# PG 16:1_18:1

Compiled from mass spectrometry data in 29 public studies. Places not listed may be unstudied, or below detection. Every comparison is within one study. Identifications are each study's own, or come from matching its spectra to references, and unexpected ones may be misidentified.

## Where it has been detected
- left ventricle (Homo sapiens) — 2 studies
- ear skin (Mus musculus) — 2 studies
- basal ganglia (Mus musculus) — 2 studies
- hippocampus (Mus musculus) — 2 studies
- hypothalamus (Mus musculus) — 2 studies
- medulla (Mus musculus) — 2 studies
- midbrain (Mus musculus) — 2 studies
- olfactory bulb (Mus musculus) — 2 studies
- pons (Mus musculus) — 2 studies
- thalamus (Mus musculus) — 2 studies
- liver (Mus musculus) — 2 studies
- skeletal muscle (Danio rerio) — 1 study
- fruit (Fragaria x ananassa) — 1 study
- HEK293 cells (Homo sapiens) — 1 study
- K562 cells (Homo sapiens) — 1 study
- tongue (Homo sapiens) — 1 study
- subcutaneous adipose tissue (Homo sapiens) — 1 study
- visceral adipose tissue (Homo sapiens) — 1 study
- blood plasma (Homo sapiens) — 1 study
- A375 cells (Homo sapiens) — 1 study
- A549 cells (Homo sapiens) — 1 study
- A549 cells (Homo sapiens with Rickettsia parkeri) — 1 study
- U2OS cells (Homo sapiens) — 1 study
- MIA PaCa-2 cells (Homo sapiens) — 1 study
- Hep3B cells (Homo sapiens) — 1 study
- RCC4 cells (Homo sapiens) — 1 study
- C2C12 cells (Mus musculus) — 1 study
- cerebral cortex (Mus musculus) — 1 study
- cerebellum (Mus musculus) — 1 study
- inguinal adipose tissue (Mus musculus) — 1 study
- perigonadal adipose tissue (Mus musculus) — 1 study
- liver tumor (Mus musculus) — 1 study
- bone marrow-derived macrophages (Mus musculus) — 1 study
- cultured cells (Mycoplasma mycoides) — 1 study
- spleen (Myotis lucifugus) — 1 study
- spleen (Myotis lucifugus with Pseudogymnoascus destructans) — 1 study
- white adipose tissue (Myotis lucifugus) — 1 study
- leaf (Ocimum basilicum) — 1 study
- optic tectum (Xenopus laevis) — 1 study

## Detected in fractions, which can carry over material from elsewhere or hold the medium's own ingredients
- skeletal muscle, mitochondria (Mus musculus) — 1 study

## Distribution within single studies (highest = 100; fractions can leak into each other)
- Mus musculus: thalamus 100, olfactory bulb 96, basal ganglia 83, medulla 82, down to cerebellum 39

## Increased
- human A375 melanoma cells | vemurafenib-resistant vs parental | 2.9-fold (n=4)
- bone marrow-derived macrophages from mice | LPS plus IFNγ vs untreated | 7.8-fold (n=4)
- primary human subcutaneous white preadipocytes expanded in culture and differentiated into adipocytes | 3 days after induction of differentiation vs preadipocytes | 15-fold (n=3)
- human U2OS osteosarcoma cells expressing Dmr-PERK | dimerizer (24 h) vs untreated | 2.1-fold (n=3)

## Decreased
- patient-derived dedifferentiated liposarcoma cell lines | atorvastatin (72 h) vs untreated | 1.6-fold (n=18)
- human K562 cells | 1000 nM methotrexate (24 h) vs vehicle | 1.6-fold (n=10)
- visceral white adipose tissue pools from humans | obese vs lean, visceral depot | 2.6-fold (n=3)

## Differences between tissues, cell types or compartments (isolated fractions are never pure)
- brain regions of 92-week-old wild-type C57BL/6N mice | olfactory bulb vs cerebral cortex | 1.9-fold higher (n=15)